**Homo sapiens T-cell-specific surface glycoprotein CD28 (CD28)**

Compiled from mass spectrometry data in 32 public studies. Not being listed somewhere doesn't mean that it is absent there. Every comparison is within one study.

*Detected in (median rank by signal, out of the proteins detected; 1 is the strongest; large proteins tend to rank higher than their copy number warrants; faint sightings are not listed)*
  AMO-1 cells	no. 1400 of 5300 (1 study)
  iPSC-derived macrophages	no. 2400 of 5300 (1 study)
  Ramos cells	no. 2900 of 6800 (1 study)
  MM.1S cells	no. 3100 of 6900 (4 studies, 1800 to 4500)
  RPMI-8226 cells	no. 2900 of 6200 (2 studies, 2600 to 3200)
  activated CD4+ T cells	no. 2300 of 3400 (1 study)
  OPM-2 cells	no. 3600 of 8100 (1 study)
  naive T cells	no. 3000 of 5400 (1 study)
  memory T cells	no. 3000 of 5500 (1 study)
  CD4+ T cells	no. 3600 of 7700 (2 studies, 3300 to 4000)
  iPSC-derived cardiomyocytes	no. 3700 of 6000 (1 study)
  Jurkat cells	no. 4300 of 6800 (7 studies, 2100 to 5700)
  peripheral blood mononuclear cells	no. 4500 of 6600 (1 study)

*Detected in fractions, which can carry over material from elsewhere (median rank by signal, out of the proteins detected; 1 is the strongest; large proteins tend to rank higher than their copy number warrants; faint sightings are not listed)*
  MM.1S cells, cell surface	no. 80 of 2900 (1 study)
  CD4+ T cells, cell surface	no. 36 of 420 (1 study)
  myeloma cell lines, cell surface	no. 53 of 850 (1 study)
  L363 cells, cell surface	no. 120 of 3000 (1 study)
  RPMI 8226 cells, cell surface	no. 130 of 2900 (2 studies, 99 to 150)
  AMO-1 cells, cell surface	no. 210 of 2600 (3 studies, 51 to 240)
  plasma cells, cell surface	no. 420 of 3500 (1 study)
  Jurkat cells, extracellular vesicles	no. 880 of 4100 (2 studies, 540 to 1200)

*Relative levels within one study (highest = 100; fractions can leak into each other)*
  MOLT-14 cells 100, MOLT-13 cells 77, HPB-ALL cells 67, Jurkat cells 59, down to 380 cells 6
  U266 cells extracellular vesicles 100, MM.1S cells extracellular vesicles 12, H929 cells extracellular vesicles 2

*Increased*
  primary B cells isolated from human peripheral blood and cultured | EBV infection (2 days) vs uninfected | 4.3-fold (n=3)
  primary B cells isolated from human peripheral blood and cultured | EBV infection (4 days) vs uninfected | 9.2-fold (n=3)
  primary B cells isolated from human peripheral blood and cultured | EBV infection (7 days) vs uninfected | 21-fold (n=3)
  primary B cells isolated from human peripheral blood and cultured | EBV infection (14 days) vs uninfected | 38-fold (n=3)
  primary B cells isolated from human peripheral blood and cultured | EBV infection (28 days) vs uninfected | 26-fold (n=3)
  human Jurkat T cells | activation for 18 h vs unstimulated | 1.6-fold (n=3)
  human MM.1S multiple myeloma cells | E14 (1 µM, 18 h) vs DMSO | 1.5-fold (n=4)
  extracellular vesicles from human U266 multiple myeloma cells vs extracellular vesicles from human MM.1s multiple myeloma cells | U266 EVs vs MM.1s EVs | 8-fold (n=3)

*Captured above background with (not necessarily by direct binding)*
  pull-downs from human primary CD4+ T cells differentiated in culture into Th17 cells | anti-phospho-STAT3 (Y705) pull-down vs IgG control pull-down, scrambled siRNA | 4.3-fold (n=4)

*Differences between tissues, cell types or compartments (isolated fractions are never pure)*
  Homo sapiens CD4+ T cells | membrane/organelle fraction vs cytosol, resting cells | 2.2-fold higher (n=3)
  extracellular vesicles from conditioned medium of human Jurkat cells | 100,000 g pellet vs 10,000 g pellet | 2.9-fold higher (n=3)